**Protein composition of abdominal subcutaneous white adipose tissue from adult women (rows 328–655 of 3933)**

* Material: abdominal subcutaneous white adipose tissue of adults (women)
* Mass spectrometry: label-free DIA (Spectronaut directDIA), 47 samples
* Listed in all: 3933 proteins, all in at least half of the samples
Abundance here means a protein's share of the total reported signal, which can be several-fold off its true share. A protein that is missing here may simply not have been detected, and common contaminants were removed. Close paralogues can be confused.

rank,gene,abundance (%),found_in
328,FDXR,0.032,47/47
329,FN1,0.032,47/47
330,DUSP3,0.032,47/47
331,GSTM3,0.032,47/47
332,VDAC1,0.032,47/47
333,PSMD1,0.032,47/47
334,FTH1,0.032,47/47
335,PCBP1,0.032,47/47
336,ENSG00000258674,0.031,47/47
337,CLPB,0.031,47/47
338,UBE2V1,0.031,47/47
339,BPGM,0.031,47/47
340,EPB41L2,0.031,47/47
341,FAH,0.031,47/47
342,TUBB6,0.031,47/47
343,STX4,0.031,47/47
344,DPYSL3,0.03,47/47
345,TYMP,0.03,47/47
346,UBE2L3,0.03,47/47
347,ORM2,0.03,47/47
348,ME1,0.03,47/47
349,RPL7A,0.03,47/47
350,ANXA4,0.03,47/47
351,UQCRFS1,0.03,47/47
352,COL3A1,0.03,47/47
353,SND1,0.03,47/47
354,CTSG,0.03,47/47
355,PSMD4,0.03,47/47
356,PSMA5,0.03,47/47
357,NUTF2,0.03,47/47
358,RPN1,0.029,47/47
359,GLYAT,0.029,47/47
360,UQCRQ,0.029,47/47
361,PPA1,0.029,47/47
362,RPL15,0.029,47/47
363,NDRG1,0.029,47/47
364,ACP2,0.029,47/47
365,APOH,0.029,47/47
366,DCTN2,0.029,47/47
367,HMGB1,0.029,47/47
368,RTRAF,0.029,47/47
369,PTPA,0.029,47/47
370,ESYT1,0.029,47/47
371,PSMB6,0.028,47/47
372,MAP4,0.028,47/47
373,GSTM1,0.028,47/47
374,SLC35A4,0.028,46/47
375,ACSS2,0.028,47/47
376,TUFM,0.028,47/47
377,HSD17B4,0.028,47/47
378,HIBCH,0.028,47/47
379,TMED10,0.028,47/47
380,SURF4,0.028,47/47
381,IMMT,0.028,47/47
382,BSG,0.028,47/47
383,TNXB,0.028,47/47
384,APOC1,0.028,47/47
385,CTSB,0.028,47/47
386,LNPEP,0.027,47/47
387,RRAS,0.027,47/47
388,SUCLG2,0.027,47/47
389,POSTN,0.027,47/47
390,SORBS1,0.027,47/47
391,COL4A1,0.027,47/47
392,WDR1,0.027,47/47
393,UBE2N,0.027,47/47
394,PKM,0.027,47/47
395,GSTM2,0.027,47/47
396,ALDH1A1,0.027,47/47
397,CD151,0.027,47/47
398,CP,0.027,47/47
399,UQCRB,0.027,47/47
400,SEPTIN2,0.027,47/47
401,RDH5,0.027,47/47
402,PRKACA,0.027,47/47
403,CALR,0.026,47/47
404,SAR1B,0.026,47/47
405,PABPC1,0.026,47/47
406,ANK1,0.026,47/47
407,TXNL1,0.026,47/47
408,DYNC1I2,0.026,47/47
409,ANK3,0.026,46/47
410,ALDH5A1,0.026,47/47
411,PDLIM1,0.026,47/47
412,DYNC2H1,0.026,47/47
413,SERPING1,0.026,47/47
414,HNRNPAB,0.026,47/47
415,RAB2A,0.026,47/47
416,ACTR3,0.026,47/47
417,ABHD14B,0.025,47/47
418,RPL10A,0.025,47/47
419,GLO1,0.025,47/47
420,OTUB1,0.025,47/47
421,RACK1,0.025,47/47
422,RPS25,0.025,47/47
423,DLD,0.025,47/47
424,PPIB,0.025,47/47
425,SERPINB1,0.025,47/47
426,AK3,0.025,47/47
427,AK2,0.025,47/47
428,S100A9,0.025,47/47
429,COX7A2,0.024,47/47
430,DNPEP,0.024,47/47
431,AP2S1,0.024,47/47
432,MAOB,0.024,47/47
433,CYCS,0.024,47/47
434,SNX3,0.024,47/47
435,DDX39B,0.024,47/47
436,GSTP1,0.024,47/47
437,AGPAT2,0.024,46/47
438,ACTN4,0.024,47/47
439,ABLIM1,0.024,47/47
440,IDH2,0.024,47/47
441,CMA1,0.024,47/47
442,DAG1,0.024,47/47
443,TPM3,0.024,47/47
444,LTF,0.024,47/47
445,SULT1A3/SULT1A4,0.023,47/47
446,PSMD8,0.023,47/47
447,DDAH2,0.023,47/47
448,CORO1B,0.023,47/47
449,HAGH,0.023,47/47
450,MSN,0.023,47/47
451,SLIRP,0.023,45/47
452,RPS10-NUDT3,0.023,47/47
453,COQ9,0.023,47/47
454,LAMP1,0.023,47/47
455,AIFM2,0.023,47/47
456,UBA1,0.023,47/47
457,CACNA2D1,0.023,47/47
458,CD248,0.023,47/47
459,TPM1,0.023,47/47
460,PRKCSH,0.023,47/47
461,RBP4,0.023,47/47
462,RPS4X,0.022,47/47
463,EEF1G,0.022,47/47
464,PHB2,0.022,47/47
465,CTNND1,0.022,47/47
466,F2,0.022,47/47
467,DCTN1,0.022,47/47
468,TGM2,0.022,47/47
469,PSMC1,0.022,47/47
470,GLRX,0.022,47/47
471,CNDP2,0.022,47/47
472,TFG,0.022,47/47
473,RPL21,0.022,47/47
474,NIT2,0.022,47/47
475,CCT8,0.022,47/47
476,RRAS2,0.022,47/47
477,IDH3A,0.022,47/47
478,SEPTIN7,0.022,47/47
479,CCT6A,0.022,47/47
480,RPL27A,0.022,47/47
481,ARPC4,0.021,47/47
482,ALDH1B1,0.021,47/47
483,PAFAH1B1,0.021,47/47
484,DNM1L,0.021,47/47
485,MGST1,0.021,47/47
486,NOP58,0.021,43/47
487,PSMD11,0.021,47/47
488,COPE,0.021,47/47
489,ARPC5,0.021,47/47
490,RAB21,0.021,47/47
491,ATP5PB,0.021,47/47
492,ARPC3,0.021,47/47
493,PLPBP,0.021,47/47
494,CDH5,0.021,47/47
495,FTL,0.021,47/47
496,ALDH6A1,0.021,47/47
497,RPL26,0.021,47/47
498,NDUFV1,0.021,47/47
499,HSPA12A,0.021,47/47
500,DARS1,0.021,47/47
501,TXNDC17,0.021,47/47
502,ALDH3A2,0.021,47/47
503,TECR,0.021,47/47
504,SLC12A2,0.02,47/47
505,ITGB3,0.02,47/47
506,CAP1,0.02,47/47
507,C4B,0.02,47/47
508,MTARC1,0.02,47/47
509,CSRP1,0.02,47/47
510,SLC25A5,0.02,47/47
511,AKAP13,0.02,40/47
512,DLAT,0.02,47/47
513,DDR2,0.02,47/47
514,RPL6,0.02,47/47
515,PSMD9,0.02,47/47
516,CTSC,0.02,47/47
517,ADIRF,0.02,47/47
518,LAMTOR1,0.02,47/47
519,LIMS1,0.02,47/47
520,SDHB,0.02,47/47
521,PTPN11,0.019,47/47
522,WARS1,0.019,47/47
523,PALM,0.019,47/47
524,IDH3B,0.019,47/47
525,PNPO,0.019,47/47
526,NDUFA13,0.019,47/47
527,PCMT1,0.019,47/47
528,S100A8,0.019,47/47
529,PLCD3,0.019,47/47
530,RPS15A,0.019,47/47
531,ALDH9A1,0.019,47/47
532,ATIC,0.019,47/47
533,ATP5MG,0.019,47/47
534,ITGA1,0.019,47/47
535,KIF5B,0.019,47/47
536,ETFB,0.019,47/47
537,PPP2R1A,0.019,47/47
538,ITGA2B,0.019,47/47
539,PSMD6,0.018,47/47
540,HNRNPK,0.018,47/47
541,SRSF3,0.018,47/47
542,AP2A2,0.018,47/47
543,PPP1CA,0.018,47/47
544,MME,0.018,47/47
545,RMDN1,0.018,47/47
546,SQSTM1,0.018,47/47
547,APOM,0.018,47/47
548,PSME2,0.018,47/47
549,ERP44,0.018,47/47
550,CYB5A,0.018,47/47
551,FKBP3,0.018,47/47
552,FABP5,0.018,47/47
553,AP1M1,0.018,47/47
554,LMAN1,0.018,47/47
555,DCN,0.018,47/47
556,PSMC2,0.018,47/47
557,BCAP31,0.018,47/47
558,CFL1,0.018,47/47
559,SQOR,0.018,47/47
560,RPSA,0.018,47/47
561,CD59,0.018,47/47
562,ARHGAP1,0.018,47/47
563,HNRNPA1,0.018,47/47
564,SETSIP/SET,0.018,47/47
565,CAPN2,0.018,47/47
566,JAG1,0.018,41/47
567,RAD23B,0.018,47/47
568,HNRNPA3,0.017,47/47
569,ACADSB,0.017,47/47
570,GNAS,0.017,47/47
571,HDHD2,0.017,47/47
572,MYL6,0.017,47/47
573,IVD,0.017,47/47
574,KTN1,0.017,47/47
575,RPS23,0.017,47/47
576,ERGIC1,0.017,47/47
577,CBR1,0.017,47/47
578,ENSEMBL:ENSBTAP00000038253,0.017,47/47
579,CSPG4,0.017,47/47
580,SFXN3,0.017,47/47
581,SULT1A1,0.017,47/47
582,CDH13,0.017,47/47
583,PDIA4,0.017,47/47
584,NACA,0.017,47/47
585,ANO6,0.017,47/47
586,AK4,0.017,47/47
587,RPS16,0.017,47/47
588,PSMA6,0.017,47/47
589,NDUFS1,0.017,47/47
590,NDUFA8,0.017,47/47
591,TPD52L2,0.017,47/47
592,FSCN1,0.017,47/47
593,MACROH2A1,0.017,47/47
594,MCCC1,0.016,47/47
595,CRYBG1,0.016,47/47
596,ATP5MK,0.016,47/47
597,EFEMP1,0.016,47/47
598,DCXR,0.016,47/47
599,SH3GLB1,0.016,47/47
600,PSMA7,0.016,47/47
601,SLC2A1,0.016,47/47
602,DPT,0.016,46/47
603,RAN,0.016,47/47
604,QDPR,0.016,47/47
605,HNRNPUL2,0.016,47/47
606,DSTN,0.016,47/47
607,ASS1,0.016,47/47
608,SORT1,0.016,46/47
609,TPSB2/TPSAB1,0.016,47/47
610,HADHB,0.016,47/47
611,CAV2,0.016,47/47
612,YES1,0.016,47/47
613,ATP5F1D,0.016,47/47
614,TCP1,0.016,47/47
615,CA4,0.016,47/47
616,SH3BGRL3,0.016,47/47
617,TOMM70,0.016,47/47
618,SYNJ2BP,0.016,47/47
619,CAPNS1,0.016,47/47
620,RAE1,0.016,47/47
621,NSF,0.016,47/47
622,CFH,0.016,47/47
623,FMOD,0.016,47/47
624,RPLP0,0.016,47/47
625,TMEM11,0.016,47/47
626,VPS25,0.016,47/47
627,AIMP2,0.016,47/47
628,PSMA3,0.016,47/47
629,GPX4,0.016,47/47
630,ATL3,0.016,47/47
631,SLC2A4,0.016,47/47
632,FBLN1,0.016,47/47
633,SCCPDH,0.016,47/47
634,ABHD5,0.016,47/47
635,PCK1,0.016,47/47
636,PURA,0.016,47/47
637,SNX5,0.016,47/47
638,CDC5L,0.016,46/47
639,RPN2,0.016,47/47
640,PSMA2,0.016,47/47
641,PALM2AKAP2,0.015,47/47
642,CD93,0.015,44/47
643,LZIC,0.015,47/47
644,PSMF1,0.015,47/47
645,RSU1,0.015,47/47
646,KGD4,0.015,47/47
647,KHDRBS1,0.015,47/47
648,CMPK1,0.015,47/47
649,GPD2,0.015,47/47
650,PECR,0.015,47/47
651,NTM,0.015,47/47
652,SLC1A5,0.015,46/47
653,RPL24,0.015,47/47
654,NCL,0.015,47/47
655,MT-ND5,0.015,46/47